Protein content of a whole FFPE section of human IDH-wild-type glioblastoma [1-437 of 1751]

Whole formalin-fixed, paraffin-embedded sections of a human IDH-wild-type glioblastoma were scraped in their entirety and profiled by label-free mass spectrometry. This 'bulk' material mixes all of the tumour's regions, including cellular tumour, vessels and any adjacent tissue. It serves as the reference against which microdissected regions of the same tumour, defined by a deep-learning analysis of histology, were compared.

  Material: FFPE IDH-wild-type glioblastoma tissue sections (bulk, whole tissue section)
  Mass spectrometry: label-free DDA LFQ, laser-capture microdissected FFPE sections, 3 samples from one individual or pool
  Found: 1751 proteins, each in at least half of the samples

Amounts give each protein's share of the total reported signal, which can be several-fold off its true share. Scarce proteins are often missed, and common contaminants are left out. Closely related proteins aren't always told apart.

rank	gene	protein	amount (%)	detected in
1	GFAP	Glial fibrillary acidic protein	17	3/3
2	VIM	Vimentin	10	3/3
3	HBB	Hemoglobin subunit beta	7.4	3/3
4	ACTG1	Actin, cytoplasmic 2	3.6	3/3
5	HBA1	Hemoglobin subunit alpha	3.1	3/3
6	ALB	Albumin	2.8	3/3
7	H4C1	Histone H4	2.5	3/3
8	TUBA1A/TUBA3D/TUBA3C/…	Tubulin alpha-1A chain	1.9	3/3
9	H2BC21/H2BC3/H2BC17/…	Histone H2B type 2-E	1.8	3/3
10	H2AC6/H2AC25/H2AC4	Histone H2A type 1-C	1.6	3/3
11	TUBB2B	Tubulin beta-2B chain	1.5	3/3
12	GAPDH	Glyceraldehyde-3-phosphate dehydrogenase	1.4	3/3
13	H3-3A	Histone H3.3	1.1	3/3
14	H2AC20/H2AC18	Histone H2A type 2-C	1	3/3
15	PKM	Pyruvate kinase PKM	0.98	3/3
16	NES	Nestin	0.85	3/3
17	ANXA5	Annexin A5	0.85	3/3
18	ENO1	Alpha-enolase	0.82	3/3
19	ANXA1	Annexin A1	0.68	3/3
20	CKB	Creatine kinase B-type	0.6	3/3
21	PPIA	Peptidyl-prolyl cis-trans isomerase A	0.57	3/3
22	FLNA	Filamin-A	0.55	3/3
23	PLEC	Plectin	0.55	3/3
24	DPYSL2	Dihydropyrimidinase-related protein 2	0.54	3/3
25	YWHAE	14-3-3 protein epsilon	0.5	3/3
26	UBC	Polyubiquitin-C	0.45	3/3
27	EEF1A1P5/EEF1A1	Putative elongation factor 1-alpha-like 3	0.43	3/3
28	ANXA2/ANXA2P2	Annexin A2	0.42	3/3
29	HSPA8	Heat shock cognate 71 kDa protein	0.41	3/3
30	FN1	Fibronectin	0.4	3/3
31	FGB	Fibrinogen beta chain	0.36	3/3
32	PRDX1	Peroxiredoxin-1	0.36	3/3
33	FABP7	Fatty acid-binding protein, brain	0.35	3/3
34	PGK1	Phosphoglycerate kinase 1	0.32	3/3
35	H1-2	Histone H1.2	0.32	3/3
36	FGG	Fibrinogen gamma chain	0.32	3/3
37	TNC	Tenascin	0.29	3/3
38	COL6A3	Collagen alpha-3(VI) chain	0.29	3/3
39	HSP90AB1	Heat shock protein HSP 90-beta	0.29	3/3
40	MSN	Moesin	0.27	3/3
41	LDHA	L-lactate dehydrogenase A chain	0.26	3/3
42	ALDOA	Fructose-bisphosphate aldolase A	0.26	3/3
43	ACTN1	Alpha-actinin-1	0.25	3/3
44	SPTAN1	Spectrin alpha chain, non-erythrocytic 1	0.25	3/3
45	HNRNPA2B1	Heterogeneous nuclear ribonucleoproteins A2/B1	0.25	3/3
46	LMNA	Prelamin-A/C	0.25	3/3
47	CFL1	Cofilin-1	0.25	3/3
48	CRYAB	Alpha-crystallin B chain	0.25	3/3
49	H3-7	Histone H3-7	0.24	3/3
50	HSPA5	Endoplasmic reticulum chaperone BiP	0.23	3/3
51	ATP5F1A	ATP synthase F(1) complex subunit alpha, mitochondrial	0.23	3/3
52	MYH9	Myosin-9	0.23	3/3
53	CALM3/CALM2/CALM1	Calmodulin-3	0.23	3/3
54	TUBB4B	Tubulin beta-4B chain	0.23	3/3
55	H2BC14/H2BC15/H2BC9/…	Histone H2B type 1-M	0.22	3/3
56	DPYSL3	Dihydropyrimidinase-related protein 3	0.22	3/3
57	DYNC1H1	Cytoplasmic dynein 1 heavy chain 1	0.21	3/3
58	FGA	Fibrinogen alpha chain	0.19	3/3
59	CLU	Clusterin	0.19	3/3
60	PFN1	Profilin-1	0.19	3/3
61	TPI1	Triosephosphate isomerase	0.18	3/3
62	PRDX2	Peroxiredoxin-2	0.18	3/3
63	TPM3	Tropomyosin 3	0.17	3/3
64	HSP90AA1	Heat shock protein HSP 90-alpha	0.17	3/3
65	HSP90B1	Endoplasmin	0.16	3/3
66	SRI	Sorcin	0.16	3/3
67	MAP1B	Microtubule-associated protein 1B	0.16	3/3
68	TTN	Titin	0.16	3/3
69	C3	Complement C3	0.16	3/3
70	ATP5F1B	ATP synthase F(1) complex subunit beta, mitochondrial	0.16	3/3
71	HNRNPK	Heterogeneous nuclear ribonucleoprotein K	0.16	3/3
72	SPTBN1	Spectrin beta chain, non-erythrocytic 1	0.15	3/3
73	GDI1	Rab GDP dissociation inhibitor alpha	0.15	3/3
74	LDHB	L-lactate dehydrogenase B chain	0.15	3/3
75	EGFR	Epidermal growth factor receptor	0.15	3/3
76	FLNC	Filamin-C	0.14	3/3
77	CLTC	Clathrin heavy chain 1	0.14	3/3
78	UBA1	Ubiquitin-like modifier-activating enzyme 1	0.14	3/3
79	TF	Serotransferrin	0.14	3/3
80	TUBB	Tubulin beta chain	0.14	3/3
81	NCL	Nucleolin	0.13	3/3
82	PRDX6	Peroxiredoxin-6	0.13	3/3
83	IQGAP1	Ras GTPase-activating-like protein IQGAP1	0.13	3/3
84	LANCL2	LanC-like protein 2	0.13	3/3
85	HNRNPA1/HNRNPA1L2/HNRNPA1L3	Heterogeneous nuclear ribonucleoprotein A1	0.12	3/3
86	EEF2	Elongation factor 2	0.12	3/3
87	YWHAZ	14-3-3 protein zeta/delta	0.12	3/3
88	HSPD1	60 kDa heat shock protein, mitochondrial	0.12	3/3
89	GPI	Glucose-6-phosphate isomerase	0.12	3/3
90	H2AZ2/H2AZ1	Histone H2A.V	0.12	3/3
91	FSCN1	Fascin	0.12	3/3
92	PDIA3	Protein disulfide-isomerase A3	0.12	3/3
93	S100A6	Protein S100-A6	0.12	3/3
94	SFPQ	Splicing factor, proline- and glutamine-rich	0.11	3/3
95	MAP4	Microtubule-associated protein 4	0.11	3/3
96	SEPTIN7	Septin-7	0.11	3/3
97	SERPINH1	Serpin H1	0.11	3/3
98	ACTBL2	Beta-actin-like protein 2	0.1	2/3
99	GSN	Gelsolin	0.1	3/3
100	SEPTIN2	Septin-2	0.1	3/3
101	VCP	Transitional endoplasmic reticulum ATPase	0.1	3/3
102	HSPB1	Heat shock protein beta-1	0.1	3/3
103	CANX	Calnexin	0.1	3/3
104	ACTN4	Alpha-actinin-4	0.099	3/3
105	HNRNPU	Heterogeneous nuclear ribonucleoprotein U	0.098	3/3
106	XRCC6	X-ray repair cross-complementing protein 6	0.097	3/3
107	MDH2	Malate dehydrogenase, mitochondrial	0.095	3/3
108	VCL	Vinculin	0.093	3/3
109	PYGB	Glycogen phosphorylase, brain form	0.093	3/3
110	GLUD1/GLUD2	Glutamate dehydrogenase 1, mitochondrial	0.093	3/3
111	TKT	Transketolase	0.092	3/3
112	GNAI2	Guanine nucleotide-binding protein G(i) subunit alpha-2	0.091	3/3
113	PDIA6	Protein disulfide-isomerase A6	0.09	3/3
114	PEBP1	Phosphatidylethanolamine-binding protein 1	0.088	3/3
115	TAGLN2	Transgelin-2	0.088	3/3
116	HBD	Hemoglobin subunit delta	0.087	3/3
117	HSPA1B/HSPA1A	Heat shock 70 kDa protein 1B	0.086	3/3
118	IGHG1	Immunoglobulin heavy constant gamma 1	0.086	3/3
119	HSPA9	Stress-70 protein, mitochondrial	0.085	3/3
120	NAMPT	Nicotinamide phosphoribosyltransferase	0.085	3/3
121	APOB	Apolipoprotein B-100	0.084	3/3
122	PHGDH	D-3-phosphoglycerate dehydrogenase	0.084	3/3
123	GSTP1	Glutathione S-transferase P	0.084	3/3
124	PLS3	Plastin-3	0.081	3/3
125	LGALS3	Galectin-3	0.08	3/3
126	MAOB	Amine oxidase [flavin-containing] B	0.079	3/3
127	ENO2	Gamma-enolase	0.079	3/3
128	TMSB4X	Thymosin beta-4	0.079	3/3
129	TLN1	Talin-1	0.078	3/3
130	ACTC1	Actin, alpha cardiac muscle 1	0.078	3/3
131	HNRNPH1	Heterogeneous nuclear ribonucleoprotein H	0.078	3/3
132	HSPE1	10 kDa heat shock protein, mitochondrial	0.076	3/3
133	P4HB	Protein disulfide-isomerase	0.075	3/3
134	ALDOC	Fructose-bisphosphate aldolase C	0.075	3/3
135	PPIB	Peptidyl-prolyl cis-trans isomerase B	0.074	3/3
136	SYNCRIP	Heterogeneous nuclear ribonucleoprotein Q	0.073	3/3
137	GANAB	Neutral alpha-glucosidase AB	0.073	3/3
138	MYL6	Myosin light polypeptide 6	0.073	3/3
139	TUBB3	Tubulin beta-3 chain	0.072	3/3
140	YWHAB	14-3-3 protein beta/alpha	0.072	3/3
141	HSPG2	Basement membrane-specific heparan sulfate proteoglycan core protein	0.071	3/3
142	PHB1	Prohibitin 1	0.069	3/3
143	COL1A2	Collagen alpha-2(I) chain	0.068	3/3
144	IGKC	Immunoglobulin kappa constant	0.067	3/3
145	NPEPPS	Puromycin-sensitive aminopeptidase	0.067	3/3
146	PGD	6-phosphogluconate dehydrogenase, decarboxylating	0.067	3/3
147	SOD2	Superoxide dismutase [Mn], mitochondrial	0.066	3/3
148	ACO2	Aconitate hydratase, mitochondrial	0.066	3/3
149	PHB2	Prohibitin-2	0.066	3/3
150	HNRNPC	Heterogeneous nuclear ribonucleoproteins C1/C2	0.066	3/3
151	PRKDC	DNA-dependent protein kinase catalytic subunit	0.065	3/3
152	C4B/C4A	Complement C4-B	0.065	3/3
153	NONO	Non-POU domain-containing octamer-binding protein	0.065	3/3
154	TPM4	Tropomyosin alpha-4 chain	0.065	3/3
155	GNB1	Guanine nucleotide-binding protein G(I)/G(S)/G(T) subunit beta-1	0.064	3/3
156	PRDX5	Peroxiredoxin-5, mitochondrial	0.063	3/3
157	HNRNPD	Heterogeneous nuclear ribonucleoprotein D0	0.063	3/3
158	LMNB1	Lamin-B1	0.062	3/3
159	ITIH1	Inter-alpha-trypsin inhibitor heavy chain H1	0.062	3/3
160	EEF1G	Elongation factor 1-gamma	0.061	3/3
161	ANXA6	Annexin A6	0.06	3/3
162	TUFM	Elongation factor Tu, mitochondrial	0.06	3/3
163	RAN	GTP-binding nuclear protein Ran	0.059	3/3
164	TAGLN	Transgelin	0.059	3/3
165	STMN1	Stathmin	0.059	3/3
166	CAP1	Adenylyl cyclase-associated protein 1	0.058	3/3
167	FTL	Ferritin light chain	0.058	3/3
168	IMMT	MICOS complex subunit MIC60	0.058	3/3
169	CALD1	Caldesmon	0.057	3/3
170	HP	Haptoglobin	0.057	3/3
171	SEPTIN9	Septin-9	0.057	3/3
172	ARF1/ARF3	ADP-ribosylation factor 1	0.057	3/3
173	UNC13D	Protein unc-13 homolog D	0.057	3/3
174	MARCKS	Myristoylated alanine-rich C-kinase substrate	0.057	3/3
175	EIF4A1	Eukaryotic initiation factor 4A-I	0.057	3/3
176	DBI	Acyl-CoA-binding protein	0.056	3/3
177	IPO5	Importin-5	0.056	3/3
178	CA2	Carbonic anhydrase 2	0.056	3/3
179	CTNND2	Catenin delta-2	0.056	3/3
180	H2AX/H2AC1	Histone H2AX	0.056	3/3
181	DSP	Desmoplakin	0.055	3/3
182	SEPTIN11	Septin-11	0.055	3/3
183	PGLS	6-phosphogluconolactonase	0.055	3/3
184	H1-5	Histone H1.5	0.055	3/3
185	CBR1	Carbonyl reductase [NADPH] 1	0.054	3/3
186	LGALS1	Galectin-1	0.054	3/3
187	ACOT6	Acyl-coenzyme A thioesterase 6	0.053	3/3
188	PEA15	Astrocytic phosphoprotein PEA-15	0.053	3/3
189	CHI3L1	Chitinase-3-like protein 1	0.053	3/3
190	COL1A1	Collagen alpha-1(I) chain	0.053	3/3
191	RAB7A	Ras-related protein Rab-7a	0.053	3/3
192	HNRNPM	Heterogeneous nuclear ribonucleoprotein M	0.053	3/3
193	EZR	Ezrin	0.052	3/3
194	EIF4H	Eukaryotic translation initiation factor 4H	0.052	3/3
195	WDR1	WD repeat-containing protein 1	0.052	3/3
196	LAMC1	Laminin subunit gamma-1	0.052	3/3
197	PTPRZ1	Receptor-type tyrosine-protein phosphatase zeta	0.051	3/3
198	XRCC5	X-ray repair cross-complementing protein 5	0.051	3/3
199	CA1	Carbonic anhydrase 1	0.051	3/3
200	SYNM	Synemin	0.051	3/3
201	RPS3	Small ribosomal subunit protein uS3	0.05	3/3
202	ARHGDIA	Rho GDP-dissociation inhibitor 1	0.049	3/3
203	RPSA	Small ribosomal subunit protein uS2	0.048	3/3
204	CNDP2	Cytosolic non-specific dipeptidase	0.048	3/3
205	COL6A1	Collagen alpha-1(VI) chain	0.047	3/3
206	YWHAG	14-3-3 protein gamma	0.047	3/3
207	FABP5	Fatty acid-binding protein 5	0.047	3/3
208	HNRNPA3	Heterogeneous nuclear ribonucleoprotein A3	0.047	3/3
209	MYH10	Myosin-10	0.046	3/3
210	PARK7	Parkinson disease protein 7	0.046	3/3
211	DDX39B/DDX39A	Spliceosome RNA helicase DDX39B	0.046	3/3
212	ATP1A3	Sodium/potassium-transporting ATPase subunit alpha-3	0.046	3/3
213	AQP4	Aquaporin-4	0.046	3/3
214	CSE1L	Exportin-2	0.046	3/3
215	AKAP12	A-kinase anchor protein 12	0.046	3/3
216	ATP1A1	Sodium/potassium-transporting ATPase subunit alpha-1	0.045	3/3
217	NME2	Nucleoside diphosphate kinase B	0.045	3/3
218	MACROH2A1	Core histone macro-H2A.1	0.045	3/3
219	LMNB2	Lamin-B2	0.044	3/3
220	IDH2	Isocitrate dehydrogenase [NADP], mitochondrial	0.044	3/3
221	DDX17	Probable ATP-dependent RNA helicase DDX17	0.043	3/3
222	PDIA4	Protein disulfide-isomerase A4	0.043	3/3
223	SERPINA1	Alpha-1-antitrypsin	0.043	3/3
224	ALDH4A1	Delta-1-pyrroline-5-carboxylate dehydrogenase, mitochondrial	0.043	3/3
225	SET/SETSIP	Protein SET	0.043	3/3
226	NCAM1	Neural cell adhesion molecule 1	0.042	3/3
227	CTSD	Cathepsin D	0.042	3/3
228	RAB6A	Ras-related protein Rab-6A	0.042	3/3
229	SCRN1	Secernin-1	0.042	3/3
230	TBCB	Tubulin-folding cofactor B	0.042	3/3
231	CNN3	Calponin-3	0.042	3/3
232	IDH1	Isocitrate dehydrogenase [NADP] cytoplasmic	0.041	3/3
233	HSPA6/HSPA7	Heat shock 70 kDa protein 6	0.041	3/3
234	MYL12A/MYL12B	Myosin regulatory light chain 12A	0.041	3/3
235	PGAM1	Phosphoglycerate mutase 1	0.041	3/3
236	SNRPD1	Small nuclear ribonucleoprotein Sm D1	0.04	3/3
237	LAP3	Cytosol aminopeptidase	0.04	3/3
238	CD44	CD44 antigen	0.04	3/3
239	USP5	Ubiquitin carboxyl-terminal hydrolase 5	0.039	3/3
240	RTN4	Reticulon-4	0.039	3/3
241	MIF	Macrophage migration inhibitory factor	0.039	3/3
242	MTHFD1	C-1-tetrahydrofolate synthase, cytoplasmic	0.038	3/3
243	TUBB2A	Tubulin beta-2A chain	0.038	3/3
244	SEPTIN8	Septin-8	0.038	3/3
245	FASN	Fatty acid synthase	0.038	3/3
246	RAP1B/RAP1A	Ras-related protein Rap-1b	0.038	3/3
247	DDAH1	N(G),N(G)-dimethylarginine dimethylaminohydrolase 1	0.038	3/3
248	DHX9	ATP-dependent RNA helicase A	0.038	3/3
249	CCT5	T-complex protein 1 subunit epsilon	0.037	3/3
250	EEF1D	Elongation factor 1-delta	0.037	3/3
251	PABPC1	Polyadenylate-binding protein 1	0.037	3/3
252	TRIM28	Transcription intermediary factor 1-beta	0.037	3/3
253	ALDH9A1	4-trimethylaminobutyraldehyde dehydrogenase	0.037	3/3
254	NCAN	Neurocan core protein	0.037	3/3
255	RPLP2	Large ribosomal subunit protein P2	0.036	3/3
256	CYB5R3	NADH-cytochrome b5 reductase 3	0.036	3/3
257	KHSRP	Far upstream element-binding protein 2	0.036	3/3
258	HADHA	Trifunctional enzyme subunit alpha, mitochondrial	0.036	3/3
259	VDAC1	Non-selective voltage-gated ion channel VDAC1	0.036	3/3
260	RAB10	Ras-related protein Rab-10	0.036	3/3
261	PLIN3	Perilipin-3	0.036	3/3
262	MAPK1	Mitogen-activated protein kinase 1	0.035	3/3
263	AHCY	Adenosylhomocysteinase	0.035	3/3
264	CCT6A	T-complex protein 1 subunit zeta	0.035	3/3
265	PTBP1	Polypyrimidine tract-binding protein 1	0.035	3/3
266	COL6A2	Collagen alpha-2(VI) chain	0.035	3/3
267	CIRBP	Cold-inducible RNA-binding protein	0.035	3/3
268	KPNB1	Importin subunit beta-1	0.035	3/3
269	FERMT2	Fermitin family homolog 2	0.034	3/3
270	CAMK2D	Calcium/calmodulin-dependent protein kinase type II subunit delta	0.034	3/3
271	RPS7	Small ribosomal subunit protein eS7	0.034	3/3
272	TCP1	T-complex protein 1 subunit alpha	0.034	3/3
273	YWHAQ	14-3-3 protein theta	0.034	3/3
274	HMGB1/HMGB1P1	High mobility group protein B1	0.034	3/3
275	ARPC4	Actin-related protein 2/3 complex subunit 4	0.034	3/3
276	ARPC2	Actin-related protein 2/3 complex subunit 2	0.034	3/3
277	CCT8	T-complex protein 1 subunit theta	0.034	3/3
278	S100B	Protein S100-B	0.033	3/3
279	PPP2R1A	Serine/threonine-protein phosphatase 2A 65 kDa regulatory subunit A alpha isoform	0.033	3/3
280	AHNAK	Neuroblast differentiation-associated protein AHNAK	0.033	3/3
281	CALR	Calreticulin	0.033	3/3
282	SERPINB6	Serpin B6	0.033	3/3
283	SLC4A1	Band 3 anion transport protein	0.033	3/3
284	FTH1	Ferritin heavy chain	0.033	3/3
285	H1-0	Histone H1.0	0.033	3/3
286	ZYX	Zyxin	0.033	3/3
287	ILF2	Interleukin enhancer-binding factor 2	0.032	3/3
288	SERPINA3	Alpha-1-antichymotrypsin	0.032	3/3
289	CTNNB1	Catenin beta-1	0.032	3/3
290	RPN1	Dolichyl-diphosphooligosaccharide--protein glycosyltransferase subunit 1	0.032	3/3
291	APOA1	Apolipoprotein A-I	0.032	3/3
292	GNAS	Guanine nucleotide-binding protein G(s) subunit alpha isoforms short	0.032	3/3
293	EIF5A	Eukaryotic translation initiation factor 5A-1	0.031	3/3
294	IGHM	Immunoglobulin heavy constant mu	0.031	3/3
295	HP1BP3	Heterochromatin protein 1-binding protein 3	0.031	3/3
296	VAT1	Synaptic vesicle membrane protein VAT-1 homolog	0.031	3/3
297	UGP2	UTP--glucose-1-phosphate uridylyltransferase	0.031	3/3
298	RDX	Radixin	0.031	3/3
299	MATR3	Matrin-3	0.031	3/3
300	ACTR3	Actin-related protein 3	0.03	3/3
301	LRP1	Prolow-density lipoprotein receptor-related protein 1	0.03	3/3
302	PAICS	Bifunctional phosphoribosylaminoimidazole carboxylase/phosphoribosylaminoimidazole succinocarboxamide synthetase	0.03	3/3
303	FBF1	Fas-binding factor 1	0.03	3/3
304	HNRNPL	Heterogeneous nuclear ribonucleoprotein L	0.03	3/3
305	RPS16	Small ribosomal subunit protein uS9	0.03	3/3
306	HADHB	Trifunctional enzyme subunit beta, mitochondrial	0.03	3/3
307	RACK1	Small ribosomal subunit protein RACK1	0.029	3/3
308	SND1	Staphylococcal nuclease domain-containing protein 1	0.029	3/3
309	CCT2	T-complex protein 1 subunit beta	0.029	3/3
310	RBMX	RNA-binding motif protein, X chromosome	0.029	3/3
311	CAPZB	F-actin-capping protein subunit beta	0.029	3/3
312	FAT3	Protocadherin Fat 3	0.029	3/3
313	ATIC	Bifunctional purine biosynthesis protein ATIC	0.029	3/3
314	VCAN	Versican core protein	0.029	3/3
315	RPS8	Small ribosomal subunit protein eS8	0.029	3/3
316	COL4A2	Collagen alpha-2(IV) chain	0.029	3/3
317	UBE2N	Ubiquitin-conjugating enzyme E2 N	0.029	3/3
318	CAT	Catalase	0.028	3/3
319	PGM1	Phosphoglucomutase-1	0.028	3/3
320	TTR	Transthyretin	0.028	3/3
321	CNP	2',3'-cyclic-nucleotide 3'-phosphodiesterase	0.028	3/3
322	RPS9	Small ribosomal subunit protein uS4	0.028	3/3
323	GDI2	Rab GDP dissociation inhibitor beta	0.028	3/3
324	COL18A1	Collagen alpha-1(XVIII) chain	0.028	3/3
325	RPL13	Large ribosomal subunit protein eL13	0.028	3/3
326	AGRN	Agrin	0.027	3/3
327	PSMD2	26S proteasome non-ATPase regulatory subunit 2	0.027	3/3
328	BCAN	Brevican core protein	0.027	3/3
329	CAPZA2	F-actin-capping protein subunit alpha-2	0.027	3/3
330	RPL6	Large ribosomal subunit protein eL6	0.027	3/3
331	DARS1	Aspartate--tRNA ligase, cytoplasmic	0.027	3/3
332	CSPG4	Chondroitin sulfate proteoglycan 4	0.027	3/3
333	RUVBL2	RuvB-like 2	0.027	3/3
334	MAP2	Microtubule-associated protein 2	0.027	3/3
335	LAMB2	Laminin subunit beta-2	0.027	3/3
336	A2M	Alpha-2-macroglobulin	0.026	3/3
337	NID1	Nidogen-1	0.026	3/3
338	ITIH2	Inter-alpha-trypsin inhibitor heavy chain H2	0.026	3/3
339	CRMP1	Dihydropyrimidinase-related protein 1	0.026	3/3
340	COTL1	Coactosin-like protein	0.026	3/3
341	IGLC3/IGLC2/IGLC1/…	Immunoglobulin lambda constant 3	0.026	3/3
342	MDH1	Malate dehydrogenase, cytoplasmic	0.026	3/3
343	TMSB10	Thymosin beta-10	0.026	3/3
344	IGHA1	Immunoglobulin heavy constant alpha 1	0.026	3/3
345	ATP5F1C	ATP synthase F(1) complex subunit gamma, mitochondrial	0.026	3/3
346	CKAP4	Cytoskeleton-associated protein 4	0.025	3/3
347	ILF3	Interleukin enhancer-binding factor 3	0.025	3/3
348	UBE2V1	Ubiquitin-conjugating enzyme E2 variant 1	0.025	3/3
349	RAB1B	Ras-related protein Rab-1B	0.024	3/3
350	HPX	Hemopexin	0.024	3/3
351	FARSB	Phenylalanine--tRNA ligase beta subunit	0.024	3/3
352	PEPD	Xaa-Pro dipeptidase	0.024	3/3
353	MAPRE1	Microtubule-associated protein RP/EB family member 1	0.024	3/3
354	RPL7	Large ribosomal subunit protein uL30	0.024	3/3
355	RAB11A/RAB11B	Ras-related protein Rab-11A	0.024	3/3
356	SNRPD3	Small nuclear ribonucleoprotein Sm D3	0.024	3/3
357	HNRNPR	Heterogeneous nuclear ribonucleoprotein R	0.024	3/3
358	RPS10/RPS10P5	Small ribosomal subunit protein eS10	0.024	3/3
359	CLIP2	CAP-Gly domain-containing linker protein 2	0.024	3/3
360	VTN	Vitronectin	0.023	3/3
361	RPS18	Small ribosomal subunit protein uS13	0.023	3/3
362	CAND1	Cullin-associated NEDD8-dissociated protein 1	0.023	3/3
363	NAP1L1	Nucleosome assembly protein 1-like 1	0.023	3/3
364	HK1	Hexokinase-1	0.023	3/3
365	RPS28	Small ribosomal subunit protein eS28	0.023	3/3
366	GLUL	Glutamine synthetase	0.023	3/3
367	APOE	Apolipoprotein E	0.023	3/3
368	SYNJ1	Synaptojanin-1	0.023	3/3
369	ST13/ST13P5/ST13P4	Hsc70-interacting protein	0.023	3/3
370	BSG	Basigin	0.023	3/3
371	RPL7A	Large ribosomal subunit protein eL8	0.023	3/3
372	HSD17B10	3-hydroxyacyl-CoA dehydrogenase type-2	0.023	3/3
373	GAP43	Neuromodulin	0.023	3/3
374	RAB5C	Ras-related protein Rab-5C	0.022	3/3
375	TXN	Thioredoxin	0.022	3/3
376	GNAO1	Guanine nucleotide-binding protein G(o) subunit alpha	0.022	3/3
377	ACAT1	Acetyl-CoA acetyltransferase, mitochondrial	0.022	3/3
378	CPNE1	Copine-1	0.022	3/3
379	MTM1	Myotubularin	0.022	3/3
380	YWHAH	14-3-3 protein eta	0.022	3/3
381	ATP2A2	Sarcoplasmic/endoplasmic reticulum calcium ATPase 2	0.022	3/3
382	NDRG1	Protein NDRG1	0.021	3/3
383	ATP2B4	Plasma membrane calcium-transporting ATPase 4	0.021	3/3
384	RPL9	Large ribosomal subunit protein uL6	0.021	3/3
385	SH3BGRL	Adapter SH3BGRL	0.021	3/3
386	AP2A1	AP-2 complex subunit alpha-1	0.021	3/3
387	SUB1	Activated RNA polymerase II transcriptional coactivator p15	0.021	3/3
388	QKI	KH domain-containing RNA-binding protein QKI	0.021	3/3
389	RPL22	Large ribosomal subunit protein eL22	0.021	3/3
390	ASAH1	Acid ceramidase	0.021	3/3
391	CMPK1	UMP-CMP kinase	0.021	3/3
392	STIP1	Stress-induced-phosphoprotein 1	0.021	3/3
393	NID2	Nidogen-2	0.021	3/3
394	AARS1	Alanine--tRNA ligase, cytoplasmic	0.02	3/3
395	PCBP1	Poly(rC)-binding protein 1	0.02	3/3
396	APMAP	Adipocyte plasma membrane-associated protein	0.02	3/3
397	CALU	Calumenin	0.02	3/3
398	PRKCSH	Glucosidase 2 subunit beta	0.02	3/3
399	DAD1	Dolichyl-diphosphooligosaccharide--protein glycosyltransferase subunit DAD1	0.02	3/3
400	HNRNPH3	Heterogeneous nuclear ribonucleoprotein H3	0.02	3/3
401	CCT3	T-complex protein 1 subunit gamma	0.02	3/3
402	ALDH2	Aldehyde dehydrogenase, mitochondrial	0.02	3/3
403	SLC1A3	Excitatory amino acid transporter 1	0.02	3/3
404	PSMB1	Proteasome subunit beta type-1	0.02	3/3
405	PPP1CB	Serine/threonine-protein phosphatase PP1-beta catalytic subunit	0.02	3/3
406	LAMA4	Laminin subunit alpha-4	0.02	3/3
407	RPLP0/RPLP0P6	Large ribosomal subunit protein uL10	0.02	3/3
408	CCT4	T-complex protein 1 subunit delta	0.02	3/3
409	HSPA4	Heat shock 70 kDa protein 4	0.02	3/3
410	CDC42	Cell division control protein 42 homolog	0.02	3/3
411	RAB14	Ras-related protein Rab-14	0.019	3/3
412	NUMA1		0.019	3/3
413	PARP1	Poly [ADP-ribose] polymerase 1	0.019	3/3
414	RPL18	Large ribosomal subunit protein eL18	0.019	3/3
415	SEMA4C	Semaphorin-4C	0.019	2/3
416	BLVRB	Flavin reductase (NADPH)	0.019	3/3
417	CLIC1	Chloride intracellular channel protein 1	0.019	3/3
418	RNH1	Ribonuclease inhibitor	0.019	3/3
419	PFKL	ATP-dependent 6-phosphofructokinase, liver type	0.018	3/3
420	DDX1	ATP-dependent RNA helicase DDX1	0.018	3/3
421	PGRMC1	Membrane-associated progesterone receptor component 1	0.018	3/3
422	CYFIP1	Cytoplasmic FMR1-interacting protein 1	0.018	3/3
423	MINK1/MAP4K4	Misshapen-like kinase 1	0.018	3/3
424	TALDO1	Transaldolase	0.018	3/3
425	PCNA	Proliferating cell nuclear antigen	0.018	3/3
426	ANK2	Ankyrin-2	0.018	3/3
427	CBR3	Carbonyl reductase [NADPH] 3	0.018	3/3
428	TXNL1	Thioredoxin-like protein 1	0.018	3/3
429	RPS4X	Small ribosomal subunit protein eS4, X isoform	0.018	3/3
430	TMPO	Lamina-associated polypeptide 2, isoforms beta/gamma	0.017	3/3
431	NARS1	Asparagine--tRNA ligase, cytoplasmic	0.017	3/3
432	VPS35	Vacuolar protein sorting-associated protein 35	0.017	3/3
433	ATP5PO	ATP synthase peripheral stalk subunit OSCP, mitochondrial	0.017	3/3
434	RPL4	Large ribosomal subunit protein uL4	0.017	3/3
435	CSTB	Cystatin-B	0.017	3/3
436	HYOU1	Hypoxia up-regulated protein 1	0.017	3/3
437	MTPN	Myotrophin	0.017	3/3

Glial fibrillary acidic protein and vimentin lead the list, and nestin and brain fatty-acid-binding protein (FABP7) are also prominent, in keeping with the astrocytic, stem-like intermediate-filament profile of glioblastoma. Hemoglobin, albumin and fibrinogen chains rank high because the section includes blood in vessels and plasma that has leaked into the tumour. Values are shares of the total protein signal, not absolute amounts, and the replicates are repeat sections from a single tumour.